**C4B63_52g164 (Uncharacterized protein), Trypanosoma cruzi**

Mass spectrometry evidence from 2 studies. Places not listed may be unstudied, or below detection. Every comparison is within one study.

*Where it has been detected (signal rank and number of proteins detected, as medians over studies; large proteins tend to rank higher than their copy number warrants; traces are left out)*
  trypomastigotes — rank 880 of 2300 (1 study)
  cultured cells — rank 1900 of 3200 (1 study)
  cultured cells (Trypanosoma cruzi with Rattus norvegicus) — rank 2000 of 3100 (1 study)